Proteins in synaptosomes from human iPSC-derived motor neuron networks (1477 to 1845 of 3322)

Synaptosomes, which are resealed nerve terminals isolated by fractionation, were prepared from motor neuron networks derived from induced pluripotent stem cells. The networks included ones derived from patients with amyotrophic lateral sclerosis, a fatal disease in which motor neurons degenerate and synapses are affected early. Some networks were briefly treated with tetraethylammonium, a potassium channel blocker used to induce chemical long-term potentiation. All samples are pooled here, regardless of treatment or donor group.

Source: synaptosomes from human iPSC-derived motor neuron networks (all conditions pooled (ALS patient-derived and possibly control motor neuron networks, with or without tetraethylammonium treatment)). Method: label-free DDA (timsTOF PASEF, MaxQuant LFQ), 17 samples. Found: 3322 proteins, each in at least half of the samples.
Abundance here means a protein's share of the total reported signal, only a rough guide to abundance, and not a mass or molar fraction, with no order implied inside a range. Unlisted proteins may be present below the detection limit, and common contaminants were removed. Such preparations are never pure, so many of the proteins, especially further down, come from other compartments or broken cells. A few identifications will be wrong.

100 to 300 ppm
Peroxisomal acyl-coenzyme A oxidase 1 (ACOX1): annotated in: peroxisome; Actin-related protein 10 (ACTR10): annotated in: cytoplasm and cytoskeleton; Aminoacyl tRNA synthase complex-interacting multifunctional protein 1 (AIMP1): annotated in: nucleus and cytoplasm; Aminoacyl tRNA synthase complex-interacting multifunctional protein 2 (AIMP2): annotated in: cytoplasm and cytosol; Aldehyde dehydrogenase X, mitochondrial (ALDH1B1): annotated in: mitochondrion; Delta-1-pyrroline-5-carboxylate dehydrogenase, mitochondrial (ALDH4A1): annotated in: mitochondrion; Succinate-semialdehyde dehydrogenase, mitochondrial (ALDH5A1): annotated in: mitochondrion; Alsin (ALS2); AP-2 complex subunit mu (AP2M1): annotated in: cell membrane and membrane; Apolipoprotein E (APOE): annotated in: secreted and extracellular space; ADP-ribosylation factor GTPase-activating protein 3 (ARFGAP3): annotated in: cytoplasm and Golgi; Brefeldin A-inhibited guanine nucleotide-exchange protein 3 (ARFGEF3): annotated in: cytoplasm and cytoplasmic vesicle; Rho GTPase-activating protein 35 (ARHGAP35): annotated in: cytoplasm and cytoskeleton; Rho guanine nucleotide exchange factor 12 (ARHGEF12): annotated in: cytoplasm and membrane; cAMP-regulated phosphoprotein 19 (ARPP19): annotated in: cytoplasm; Copper transport protein ATOX1 (ATOX1); Plasma membrane calcium-transporting ATPase 4 (ATP2B4): annotated in: cell membrane and cell projection; ATP synthase F(1) complex subunit epsilon, mitochondrial (ATP5F1E): annotated in: mitochondrion; V-type proton ATPase subunit H (ATP6V1H): annotated in: cytoplasmic vesicle and clathrin-coated vesicle membrane; 2-oxoisovalerate dehydrogenase subunit alpha, mitochondrial (BCKDHA): annotated in: mitochondrion; Basigin (BSG): annotated in: melanosome and cell membrane; C2 calcium-dependent domain-containing protein 4C (C2CD4C); Calcium channel flower homolog (CACFD1): annotated in: cell membrane and cytoplasmic vesicle; Calcitonin gene-related peptide 2 (CALCB): annotated in: secreted; Capping protein, Arp2/3 and myosin-I linker protein 3 (CARMIL3): annotated in: cytoplasm and cell membrane; Chromobox protein homolog 1 (CBX1): annotated in: nucleus; Centromere protein F (CENPF): annotated in: cytoplasm and perinuclear region; Coiled-coil-helix-coiled-coil-helix domain-containing protein 2 (CHCHD2/CHCHD2P9): annotated in: nucleus and mitochondrion; Charged multivesicular body protein 1b (CHMP1B): annotated in: cytoplasm and cytosol; Coronin-1A (CORO1A): annotated in: cytoplasm and cytoskeleton.
Crk-like protein (CRKL); Casein kinase I isoform epsilon (CSNK1E): annotated in: cytoplasm and nucleus; CTP synthase 1 (CTPS1): annotated in: cytoplasm and cytosol; Aspartate--tRNA ligase, cytoplasmic (DARS1): annotated in: cytoplasm and cytosol; ATP-dependent RNA helicase DDX19A (DDX19A): annotated in: cytoplasm and nucleus; 2,4-dienoyl-CoA reductase [(3E)-enoyl-CoA-producing], mitochondrial (DECR1): annotated in: mitochondrion; Disco-interacting protein 2 homolog B (DIP2B): annotated in: cell projection and dendrite; Dematin (DMTN): annotated in: cytoplasm and cytosol; DnaJ homolog subfamily B member 11 (DNAJB11): annotated in: endoplasmic reticulum; Mitochondrial import inner membrane translocase subunit TIM14 (DNAJC19): annotated in: mitochondrion; Dynamin-1-like protein (DNM1L): annotated in: cytoplasm and cytosol; Dedicator of cytokinesis protein 7 (DOCK7): annotated in: cell projection and axon; Dynein light chain 1, cytoplasmic (DYNLL1): annotated in: cytoplasm and cytoskeleton; Selenocysteine-specific elongation factor (EEFSEC): annotated in: cytoplasm and nucleus; Translation initiation factor eIF2B subunit gamma (EIF2B3): annotated in: cytoplasm and cytosol; Eukaryotic translation initiation factor 3 subunit C (EIF3C/EIF3CL): annotated in: cytoplasm; Eukaryotic translation initiation factor 3 subunit E (EIF3E): annotated in: cytoplasm and nucleus; Eukaryotic translation initiation factor 4E-binding protein 1 (EIF4EBP1): annotated in: cytoplasm and nucleus; Transcription and mRNA export factor ENY2 (ENY2): annotated in: nucleus and nucleoplasm; E1A-binding protein p400 (EP400): annotated in: nucleus; Mammalian ependymin-related protein 1 (EPDR1): annotated in: lysosome and secreted; Epsin-2 (EPN2): annotated in: cytoplasm and cytoplasmic vesicle; Extended synaptotagmin-1 (ESYT1): annotated in: endoplasmic reticulum and cell membrane; Exocyst complex component 3 (EXOC3): annotated in: cytoplasm and perinuclear region; Protein FAM50A (FAM50A): annotated in: nucleus; rRNA 2'-O-methyltransferase fibrillarin (FBL): annotated in: nucleus and nucleolus; NADPH:adrenodoxin oxidoreductase, mitochondrial (FDXR): annotated in: mitochondrion; Choline/ethanolamine transporter FLVCR1 (FLVCR1): annotated in: cell membrane and mitochondrion; FLYWCH family member 2 (FLYWCH2); Formin-binding protein 1-like (FNBP1L): annotated in: cytoplasm and cytoskeleton.
Lysosomal alpha-glucosidase (GAA): annotated in: lysosome; Geranylgeranyl pyrophosphate synthase (GGPS1): annotated in: cytoplasm and perinuclear region; ARF GTPase-activating protein GIT2 (GIT2); Glomulin (GLMN); EKC/KEOPS complex subunit GON7 (GON7): annotated in: nucleus; Eukaryotic peptide chain release factor GTP-binding subunit ERF3A (GSPT1); Glutathione S-transferase omega-1 (GSTO1): annotated in: cytoplasm and cytosol; General transcription factor 3C polypeptide 5 (GTF3C5): annotated in: nucleus; Guanylate kinase (GUK1): annotated in: photoreceptor inner segment and cytoplasm; HBS1-like protein (HBS1L): annotated in: cytoplasm; Host cell factor 1 (HCFC1): annotated in: cytoplasm and nucleus; 3-hydroxyisobutyryl-CoA hydrolase, mitochondrial (HIBCH): annotated in: mitochondrion; Non-histone chromosomal protein HMG-14 (HMGN1): annotated in: nucleus and cytoplasm; Heterogeneous nuclear ribonucleoprotein U-like protein 1 (HNRNPUL1): annotated in: nucleus; Isoleucine--tRNA ligase, cytoplasmic (IARS1): annotated in: cytoplasm and cytosol; Insulin-like growth factor-binding protein 3 (IGFBP3): annotated in: secreted and nucleus; Importin-7 (IPO7): annotated in: cytoplasm and nucleus; KATNB1-like protein 1 (KATNBL1): annotated in: nucleus and cytoplasm; Kinesin-like protein KIF3B (KIF3B): annotated in: cytoplasm and cytoskeleton; Histone-lysine N-methyltransferase 2A (KMT2A): annotated in: nucleus; Ragulator complex protein LAMTOR2 (LAMTOR2): annotated in: late endosome membrane and lysosome; Ribosomal biogenesis protein LAS1L (LAS1L): annotated in: nucleus and nucleolus; Lethal(2) giant larvae protein homolog 1 (LLGL1): annotated in: early endosome membrane and Golgi; Endoplasmic reticulum junction formation protein lunapark (LNPK): annotated in: endoplasmic reticulum; Core histone macro-H2A.1 (MACROH2A1): annotated in: nucleus and chromosome; Melanoma-associated antigen D4 (MAGED4); Microtubule-associated protein 1A (MAP1A): annotated in: cytoplasm and cytoskeleton; Mitogen-activated protein kinase kinase kinase kinase 5 (MAP4K5): annotated in: cytoplasm; Methionine--tRNA ligase, cytoplasmic (MARS1): annotated in: cytoplasm and cytosol; Methionine aminopeptidase 2 (METAP2): annotated in: cytoplasm.
MORN repeat-containing protein 4 (MORN4): annotated in: cytoplasm and cell projection; MAGUK p55 subfamily member 2 (MPP2): annotated in: cytoplasm and cytoskeleton; Large ribosomal subunit protein uL4m (MRPL4): annotated in: mitochondrion; ATP synthase F(0) complex subunit 8 (MT-ATP8): annotated in: mitochondrion; Unconventional myosin-VI (MYO6): annotated in: Golgi and nucleus; N-acetyl-D-glucosamine kinase (NAGK); Nucleosome assembly protein 1-like 1 (NAP1L1): annotated in: nucleus and melanosome; Neurobeachin (NBEA): annotated in: cytoplasm and membrane; BOS complex subunit NCLN (NCLN): annotated in: endoplasmic reticulum; Na(+)/H(+) exchange regulatory cofactor NHE-RF1 (NHERF1): annotated in: cytoplasm and apical cell membrane; 28S rRNA (cytosine(4447)-C(5))-methyltransferase (NOP2): annotated in: nucleus and nucleolus; RNA-binding protein Nova-1 (NOVA1): annotated in: nucleus; Neuropilin-1 (NRP1): annotated in: secreted and mitochondrion; Bis(5'-nucleosyl)-tetraphosphatase [asymmetrical] (NUDT2); Cleavage and polyadenylation specificity factor subunit 5 (NUDT21): annotated in: nucleus and cytoplasm; Nuclear pore complex protein Nup155 (NUP155): annotated in: nucleus and nuclear pore complex; OCIA domain-containing protein 1 (OCIAD1): annotated in: endosome; Dynamin-like GTPase OPA1, mitochondrial (OPA1): annotated in: mitochondrion; Platelet-activating factor acetylhydrolase IB subunit beta (PAFAH1B1): annotated in: cytoplasm and cytoskeleton; 3',5'-cyclic-AMP phosphodiesterase 4B (PDE4B): annotated in: cytoplasm and cell membrane; Astrocytic phosphoprotein PEA-15 (PEA15): annotated in: cytoplasm; Proline-, glutamic acid- and leucine-rich protein 1 (PELP1): annotated in: nucleus and nucleolus; ATP-dependent 6-phosphofructokinase, muscle type (PFKM): annotated in: cytoplasm; Phosphatidylinositol transfer protein beta isoform (PITPNB): annotated in: Golgi and endoplasmic reticulum; Peptidyl-prolyl cis-trans isomerase D (PPID): annotated in: cytoplasm and nucleus; E3 ubiquitin-protein ligase PPP1R11 (PPP1R11); Protein phosphatase 1 regulatory subunit 21 (PPP1R21): annotated in: early endosome; Protein kinase C beta type (PRKCB): annotated in: cytoplasm and nucleus; Pre-mRNA-processing-splicing factor 8 (PRPF8): annotated in: nucleus; PH and SEC7 domain-containing protein 2 (PSD2): annotated in: cell membrane and cell projection.
PH and SEC7 domain-containing protein 3 (PSD3): annotated in: cell membrane and cell projection; 26S proteasome non-ATPase regulatory subunit 9 (PSMD9); Paraspeckle component 1 (PSPC1): annotated in: nucleus and nucleolus; Phosphoserine phosphatase (PSPH): annotated in: cytoplasm and cytosol; Paxillin (PXN): annotated in: cytoplasm and cytoskeleton; Pyrroline-5-carboxylate reductase 1, mitochondrial (PYCR1): annotated in: mitochondrion; Pyrroline-5-carboxylate reductase 2 (PYCR2): annotated in: cytoplasm and mitochondrion; Nicotinate-nucleotide pyrophosphorylase [carboxylating] (QPRT); Ras-related protein Rab-35 (RAB35): annotated in: cell membrane and membrane; Rab3 GTPase-activating protein catalytic subunit (RAB3GAP1): annotated in: cytoplasm and endoplasmic reticulum; Ral GTPase-activating protein subunit beta (RALGAPB); RNA-binding protein 26 (RBM26); Regulator of chromosome condensation (RCC1): annotated in: nucleus and chromosome; Receptor expression-enhancing protein 2 (REEP2): annotated in: membrane; Receptor expression-enhancing protein 5 (REEP5): annotated in: endoplasmic reticulum and sarcoplasmic reticulum membrane; RING finger protein 214 (RNF214); RNA-binding protein with serine-rich domain 1 (RNPS1): annotated in: nucleus and cytoplasm; Ribosomal L1 domain-containing protein 1 (RSL1D1): annotated in: nucleus and nucleolus; SR-related and CTD-associated factor 4 (SCAF4): annotated in: nucleus; Serine dehydratase-like (SDSL); SEC14 domain and spectrin repeat-containing protein 1 (SESTD1); Splicing factor 3A subunit 3 (SF3A3): annotated in: nucleus; Splicing factor 3B subunit 2 (SF3B2): annotated in: nucleus; SH2 domain-containing adapter protein F (SHF); Leucine-rich repeat protein SHOC-2 (SHOC2): annotated in: cytoplasm and nucleus; Slit homolog 1 protein (SLIT1): annotated in: secreted; Mothers against decapentaplegic homolog 1 (SMAD1): annotated in: cytoplasm and nucleus; SWI/SNF complex subunit SMARCC2 (SMARCC2): annotated in: nucleus; U5 small nuclear ribonucleoprotein 40 kDa protein (SNRNP40): annotated in: nucleus; U1 small nuclear ribonucleoprotein 70 kDa (SNRNP70): annotated in: nucleus and nucleoplasm.
U1 small nuclear ribonucleoprotein A (SNRPA): annotated in: nucleus; Superoxide dismutase [Mn], mitochondrial (SOD2): annotated in: mitochondrion; Signal peptidase complex subunit 2 (SPCS2): annotated in: endoplasmic reticulum; Protein spinster homolog 1 (SPNS1): annotated in: lysosome and mitochondrion; Sorcin (SRI): annotated in: cytoplasm and sarcoplasmic reticulum membrane; Striatin-interacting protein 1 (STRIP1): annotated in: cytoplasm; Syntaxin-1B (STX1B): annotated in: membrane and nucleus; TGF-beta-activated kinase 1 and MAP3K7-binding protein 1 (TAB1): annotated in: cytoplasm and cytosol; Protein TANC2 (TANC2): annotated in: cell projection and dendritic spine; Tubulin-specific chaperone C (TBCC): annotated in: cytoplasm; Protein TFG (TFG): annotated in: endoplasmic reticulum; THUMP domain-containing protein 1 (THUMPD1); Mitochondrial import inner membrane translocase subunit TIM50 (TIMM50): annotated in: mitochondrion and nucleus; Metalloproteinase inhibitor 1 (TIMP1): annotated in: secreted; TIP41-like protein (TIPRL): annotated in: cytoplasm; Tomoregulin-1 (TMEFF1): annotated in: cell membrane; DNA topoisomerase 2-alpha (TOP2A): annotated in: cytoplasm and nucleus; Tumor protein D54 (TPD52L2); Trafficking protein particle complex subunit 3 (TRAPPC3): annotated in: Golgi and endoplasmic reticulum; Gamma-taxilin (TXLNG): annotated in: nucleus and cytoplasm; Ubiquitin-conjugating enzyme E2 G1 (UBE2G1); Ubiquitin carboxyl-terminal hydrolase 15 (USP15): annotated in: cytoplasm and nucleus; Ubiquitin carboxyl-terminal hydrolase 47 (USP47): annotated in: cytoplasm; Ubiquitin carboxyl-terminal hydrolase 9X (USP9X): annotated in: cytoplasm and cytosol; Vacuolar protein sorting-associated protein 4B (VPS4B): annotated in: late endosome membrane; WASH complex subunit 2A (WASHC2A/WASHC2C): annotated in: early endosome membrane and cell membrane; WD repeat-containing protein 47 (WDR47): annotated in: cytoplasm and cytoskeleton; WAS/WASL-interacting protein family member 3 (WIPF3): annotated in: cytoplasm; Zinc finger CCCH-type antiviral protein 1 (ZC3HAV1): annotated in: cytoplasm and nucleus; Zinc finger RNA-binding protein (ZFR): annotated in: nucleus and cytoplasm.

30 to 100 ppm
Short/branched chain specific acyl-CoA dehydrogenase, mitochondrial (ACADSB): annotated in: mitochondrion; Long-chain-fatty-acid--CoA ligase 4 (ACSL4): annotated in: mitochondrion and peroxisome; Actin filament-associated protein 1 (AFAP1): annotated in: cytoplasm and cytoskeleton; Arf-GAP with GTPase, ANK repeat and PH domain-containing protein 1 (AGAP1): annotated in: cytoplasm; Rabankyrin-5 (ANKFY1): annotated in: cytoplasm and endosome membrane; Ankyrin repeat and LEM domain-containing protein 2 (ANKLE2): annotated in: endoplasmic reticulum; Anosmin-1 (ANOS1): annotated in: cell membrane and secreted; AP-1 complex subunit sigma-1A (AP1S1): annotated in: Golgi and cytoplasmic vesicle membrane; AP-3 complex subunit beta-1 (AP3B1): annotated in: cytoplasmic vesicle and clathrin-coated vesicle membrane; Rho guanine nucleotide exchange factor 2 (ARHGEF2): annotated in: cytoplasm and cytoskeleton; Armadillo repeat-containing X-linked protein 2 (ARMCX2): annotated in: mitochondrion; Sarcoplasmic/endoplasmic reticulum calcium ATPase 2 (ATP2A2): annotated in: endoplasmic reticulum and sarcoplasmic reticulum membrane; ATP synthase F(0) complex subunit f, mitochondrial (ATP5MF): annotated in: mitochondrion; Ataxin-2 (ATXN2): annotated in: cytoplasm; Ribosome biogenesis protein BRX1 homolog (BRIX1): annotated in: nucleus and nucleolus; Mitotic checkpoint protein BUB3 (BUB3): annotated in: nucleus and chromosome; eIF5-mimic protein 1 (BZW2): annotated in: cytoplasm; Voltage-dependent R-type calcium channel subunit alpha-1E (CACNA1E): annotated in: membrane; Cell adhesion molecule 4 (CADM4): annotated in: membrane; Core-binding factor subunit beta (CBFB): annotated in: nucleus; Chromobox protein homolog 5 (CBX5): annotated in: nucleus and chromosome; Leukocyte surface antigen CD47 (CD47): annotated in: cell membrane; Ubiquitin-conjugating enzyme E2 R1 (CDC34): annotated in: cytoplasm and nucleus; Cadherin-13 (CDH13): annotated in: cell membrane and cytoplasm; Cell cycle exit and neuronal differentiation protein 1 (CEND1): annotated in: membrane.
Clathrin light chain B (CLTB): annotated in: cytoplasmic vesicle membrane and membrane; Cytosolic non-specific dipeptidase (CNDP2): annotated in: cytoplasm; Conserved oligomeric Golgi complex subunit 3 (COG3): annotated in: Golgi; Collagen alpha-1(XXVI) chain (COL26A1): annotated in: secreted and extracellular space; Cytochrome c oxidase subunit 6C (COX6C): annotated in: mitochondrion; Ceruloplasmin (CP): annotated in: secreted; Cornulin (CRNN): annotated in: cytoplasm; CREB-regulated transcription coactivator 1 (CRTC1): annotated in: cytoplasm and nucleus; Quinone oxidoreductase (CRYZ): annotated in: cytoplasm; Beta-catenin-like protein 1 (CTNNBL1): annotated in: nucleus and cytoplasm; Disabled homolog 2-interacting protein (DAB2IP): annotated in: cytoplasm and cell membrane; DAZ-associated protein 1 (DAZAP1): annotated in: cytoplasm and nucleus; dCTP pyrophosphatase 1 (DCTPP1): annotated in: mitochondrion and nucleus; DDRGK domain-containing protein 1 (DDRGK1): annotated in: endoplasmic reticulum; ATP-dependent RNA helicase DDX1 (DDX1): annotated in: nucleus and cytoplasm; Dystrophin (DMD): annotated in: cell membrane and sarcolemma; Dynamin-3 (DNM3): annotated in: cytoplasm and cytoskeleton; Protein dpy-30 homolog (DPY30): annotated in: nucleus and Golgi; Dynein light chain Tctex-type 1 (DYNLT1): annotated in: Golgi and cytoplasm; Egl nine homolog 1 (EGLN1): annotated in: cytoplasm and nucleus; EH domain-binding protein 1 (EHBP1): annotated in: cytoplasm and membrane; Eukaryotic translation initiation factor 2A (EIF2A); Eukaryotic translation initiation factor 3 subunit K (EIF3K): annotated in: nucleus and cytoplasm; Eukaryotic translation initiation factor 4E (EIF4E): annotated in: cytoplasm and p-body; Eukaryotic translation initiation factor 4 gamma 3 (EIF4G3).
Band 4.1-like protein 3 (EPB41L3): annotated in: cytoplasm and cytoskeleton; Epoxide hydrolase 1 (EPHX1): annotated in: microsome membrane and endoplasmic reticulum; Phenylalanine--tRNA ligase beta subunit (FARSB): annotated in: cytoplasm; Pre-mRNA 3'-end-processing factor FIP1 (FIP1L1): annotated in: nucleus; Fructosamine-3-kinase (FN3K); pre-rRNA 2'-O-ribose RNA methyltransferase FTSJ3 (FTSJ3): annotated in: nucleus and nucleolus; Gamma-aminobutyric acid receptor subunit alpha-3 (GABRA3): annotated in: postsynaptic cell membrane and cell membrane; Large ribosomal subunit protein mL64 (GADD45GIP1): annotated in: mitochondrion and nucleus; Guanine nucleotide-binding protein subunit alpha-11 (GNA11): annotated in: cell membrane and cytoplasm; Guanine nucleotide-binding protein G(I)/G(S)/G(O) subunit gamma-4 (GNG4): annotated in: cell membrane; G protein-regulated inducer of neurite outgrowth 3 (GPRIN3); Trifunctional enzyme subunit beta, mitochondrial (HADHB): annotated in: mitochondrion and endoplasmic reticulum; Hepatoma-derived growth factor-related protein 2 (HDGFL2): annotated in: nucleus and cytoplasm; Probable E3 ubiquitin-protein ligase HERC1 (HERC1): annotated in: membrane and cytoplasm; Adenosine 5'-monophosphoramidase HINT2 (HINT2): annotated in: mitochondrion; HLA class I histocompatibility antigen, C alpha chain (HLA-C): annotated in: cell membrane and endoplasmic reticulum; Protein Hook homolog 3 (HOOK3): annotated in: cytoplasm and cytoskeleton; Hydroxysteroid dehydrogenase-like protein 2 (HSDL2): annotated in: peroxisome and mitochondrion; Huntingtin-interacting protein K (HYPK): annotated in: nucleus and cytoplasm; Insulin-like growth factor 2 mRNA-binding protein 2 (IGF2BP2): annotated in: nucleus and cytoplasm; IgLON family member 5 (IGLON5): annotated in: secreted; Importin-5 (IPO5): annotated in: cytoplasm and nucleus; IQ motif and SEC7 domain-containing protein 1 (IQSEC1): annotated in: cytoplasm and nucleus; Interferon regulatory factor 2-binding protein 2 (IRF2BP2): annotated in: cytoplasm and nucleus; Kalirin (KALRN): annotated in: cytoplasm and cytoskeleton.
Katanin p60 ATPase-containing subunit A-like 1 (KATNAL1): annotated in: cytoplasm and cytoskeleton; A-type voltage-gated potassium channel KCND2 (KCND2): annotated in: cell membrane and cell projection; Kinesin light chain 4 (KLC4): annotated in: cytoplasm and cytoskeleton; Kinectin (KTN1): annotated in: endoplasmic reticulum; Cytosol aminopeptidase (LAP3): annotated in: cytoplasm; Leucine carboxyl methyltransferase 1 (LCMT1); Galectin-3 (LGALS3): annotated in: cytoplasm and nucleus; Lon protease homolog, mitochondrial (LONP1): annotated in: mitochondrion; Lysophosphatidylcholine acyltransferase 1 (LPCAT1): annotated in: endoplasmic reticulum and Golgi; Lipoma-preferred partner (LPP): annotated in: nucleus and cytoplasm; Luc7-like protein 3 (LUC7L3): annotated in: nucleus; Microtubule-associated protein 1S (MAP1S): annotated in: nucleus and cytoplasm; Dual specificity mitogen-activated protein kinase kinase 1 (MAP2K1): annotated in: cytoplasm and cytoskeleton; Dual specificity mitogen-activated protein kinase kinase 2 (MAP2K2): annotated in: cytoplasm and membrane; Mitogen-activated protein kinase kinase kinase 7 (MAP3K7): annotated in: cytoplasm and cell membrane; Microtubule-associated protein RP/EB family member 3 (MAPRE3): annotated in: cytoplasm and cytoskeleton; Serine/threonine-protein kinase MARK1 (MARK1): annotated in: cell membrane and cytoplasm; S-adenosylmethionine synthase isoform type-2 (MAT2A); Methionine adenosyltransferase 2 subunit beta (MAT2B); Mediator of DNA damage checkpoint protein 1 (MDC1): annotated in: nucleus and chromosome; MICAL-like protein 1 (MICALL1): annotated in: recycling endosome membrane and late endosome membrane; Mannose-6-phosphate isomerase (MPI): annotated in: cytoplasm; Small ribosomal subunit protein uS9m (MRPS9): annotated in: mitochondrion; S-methyl-5'-thioadenosine phosphorylase (MTAP): annotated in: cytoplasm and nucleus; Myotubularin-related protein 9 (MTMR9): annotated in: cytoplasm and cell projection.
MYG1 exonuclease (MYG1): annotated in: nucleus and nucleoplasm; Unconventional myosin-Ic (MYO1C): annotated in: cytoplasm and nucleus; Condensin complex subunit 1 (NCAPD2): annotated in: nucleus and cytoplasm; Protein NDRG3 (NDRG3); NADH dehydrogenase [ubiquinone] iron-sulfur protein 8, mitochondrial (NDUFS8): annotated in: mitochondrion; Neurofascin (NFASC): annotated in: cell membrane and cell junction; Omega-amidase NIT2 (NIT2): annotated in: cytoplasm; NudC domain-containing protein 2 (NUDCD2): annotated in: chromosome and centromere; Ornithine aminotransferase, mitochondrial (OAT): annotated in: mitochondrion; Opioid-binding protein/cell adhesion molecule (OPCML): annotated in: cell membrane; PALM2-AKAP2 fusion protein (PALM2AKAP2): annotated in: apical cell membrane; Paralemmin-3 (PALM3): annotated in: cytoplasm and cell membrane; Partitioning defective 3 homolog (PARD3): annotated in: cytoplasm and endomembrane system; PEST proteolytic signal-containing nuclear protein (PCNP): annotated in: nucleus; Dual specificity calcium/calmodulin-dependent 3',5'-cyclic nucleotide phosphodiesterase 1C (PDE1C): annotated in: lysosome; Xaa-Pro dipeptidase (PEPD); Serine/threonine-protein kinase N1 (PKN1): annotated in: cytoplasm and nucleus; Phospholipase A-2-activating protein (PLAA): annotated in: nucleus and cytoplasm; 1-phosphatidylinositol 4,5-bisphosphate phosphodiesterase beta-1 (PLCB1): annotated in: nucleus and cytoplasm; Protein phosphatase 1B (PPM1B): annotated in: cytoplasm and cytosol; Protein phosphatase 1E (PPM1E): annotated in: nucleus and cytoplasm; Polyglutamine-binding protein 1 (PQBP1): annotated in: nucleus and cytoplasmic granule; 5'-AMP-activated protein kinase catalytic subunit alpha-1 (PRKAA1/PRKAA2): annotated in: cytoplasm and nucleus; Protein kinase C iota type (PRKCI): annotated in: cytoplasm and membrane; Ribose-phosphate pyrophosphokinase 1 (PRPS1).
Proteasome subunit alpha type-4 (PSMA4): annotated in: cytoplasm and nucleus; Proteasome subunit beta type-4 (PSMB4): annotated in: cytoplasm and nucleus; Proteasome subunit beta type-5 (PSMB5): annotated in: cytoplasm and nucleus; 26S proteasome non-ATPase regulatory subunit 13 (PSMD13); Proteasome activator complex subunit 1 (PSME1); Ras-related protein Rab-12 (RAB12): annotated in: recycling endosome membrane and lysosome; Ras-related protein Rab-18 (RAB18): annotated in: endoplasmic reticulum and Golgi; Guanine nucleotide exchange factor MSS4 (RABIF); Rab-like protein 6 (RABL6): annotated in: cytoplasm and nucleus; RNA-binding protein 39 (RBM39): annotated in: nucleus; RalBP1-associated Eps domain-containing protein 1 (REPS1): annotated in: membrane and clathrin-coated pit; E3 ubiquitin-protein ligase RNF126 (RNF126): annotated in: cytoplasm and nucleus; Ribonuclease inhibitor (RNH1): annotated in: cytoplasm and nucleus; Aminopeptidase B (RNPEP): annotated in: secreted; Roundabout homolog 1 (ROBO1): annotated in: cell membrane and cell projection; Replication protein A 70 kDa DNA-binding subunit (RPA1): annotated in: nucleus and pml body; Large ribosomal subunit protein uL13 (RPL13A/RPL13AP3): annotated in: cytoplasm; Ribosomal protein eL42-like (RPL36AL): annotated in: cytoplasm; Large ribosomal subunit protein eL37 (RPL37): annotated in: cytoplasm; Ribosome-binding protein 1 (RRBP1): annotated in: endoplasmic reticulum; SUMO-activating enzyme subunit 1 (SAE1): annotated in: nucleus; Sec1 family domain-containing protein 1 (SCFD1): annotated in: cytoplasm and endoplasmic reticulum; Protein transport protein Sec61 subunit gamma (SEC61G): annotated in: endoplasmic reticulum; Splicing factor 3B subunit 1 (SF3B1): annotated in: nucleus; Splicing factor 3B subunit 6 (SF3B6): annotated in: nucleus.
Endophilin-B2 (SH3GLB2); SH3 and PX domain-containing protein 2A (SH3PXD2A): annotated in: cytoplasm and cell projection; NAD-dependent protein deacetylase sirtuin-2 (SIRT2): annotated in: nucleus and cytoplasm; SLAIN motif-containing protein 2 (SLAIN2): annotated in: cytoplasm and cytoskeleton; Mitochondrial glutamate carrier 1 (SLC25A22): annotated in: mitochondrion; Electroneutral sodium bicarbonate exchanger 1 (SLC4A8): annotated in: apical cell membrane and basolateral cell membrane; Sodium/calcium exchanger 1 (SLC8A1): annotated in: cell membrane; Nonsense-mediated mRNA decay factor SMG9 (SMG9); Survival of motor neuron-related-splicing factor 30 (SMNDC1): annotated in: nucleus and cajal body; Synaptosomal-associated protein 23 (SNAP23): annotated in: cell membrane and synapse; Beta-synuclein (SNCB): annotated in: cytoplasm; Small nuclear ribonucleoprotein Sm D1 (SNRPD1): annotated in: cytoplasm and cytosol; Sorting nexin-27 (SNX27): annotated in: early endosome membrane and cytoplasm; Sorting nexin-4 (SNX4): annotated in: early endosome membrane; Sorbin and SH3 domain-containing protein 2 (SORBS2): annotated in: cytoplasm and perinuclear region; C-Jun-amino-terminal kinase-interacting protein 4 (SPAG9): annotated in: cytoplasm and perinuclear region; SRC kinase signaling inhibitor 1 (SRCIN1): annotated in: cytoplasm and cytoskeleton; Translocon-associated protein subunit delta (SSR4): annotated in: endoplasmic reticulum; Double-stranded RNA-binding protein Staufen homolog 1 (STAU1): annotated in: cytoplasm and rough endoplasmic reticulum; Stathmin-3 (STMN3): annotated in: Golgi and cell projection; Syntaxin-1A (STX1A): annotated in: cytoplasmic vesicle and secretory vesicle; Syntaxin-8 (STX8): annotated in: membrane; Sulfotransferase 4A1 (SULT4A1): annotated in: cytoplasm; Small ubiquitin-related modifier 2 (SUMO2): annotated in: nucleus and pml body; Thimet oligopeptidase (THOP1): annotated in: cytoplasm.
Mitochondrial import inner membrane translocase subunit Tim9 (TIMM9): annotated in: mitochondrion; TRAF2 and NCK-interacting protein kinase (TNIK): annotated in: nucleus and cytoplasm; TRAF-type zinc finger domain-containing protein 1 (TRAFD1); TSC22 domain family protein 1 (TSC22D1): annotated in: cytoplasm and nucleus; TSC22 domain family protein 2 (TSC22D2); Thiosulfate sulfurtransferase (TST): annotated in: mitochondrion; Tubulin alpha-1A chain (TUBA1A): annotated in: cytoplasm and cytoskeleton; Ubiquitin-protein ligase E3A (UBE3A): annotated in: cytoplasm and nucleus; UBX domain-containing protein 4 (UBXN4): annotated in: endoplasmic reticulum and nucleus; Regulator of nonsense transcripts 1 (UPF1): annotated in: cytoplasm and p-body; von Willebrand factor A domain-containing protein 5A (VWA5A); Exportin-1 (XPO1): annotated in: cytoplasm and nucleus; 5'-3' exoribonuclease 2 (XRN2): annotated in: nucleus and nucleolus; YTH domain-containing protein 1 (YTHDC1): annotated in: nucleus.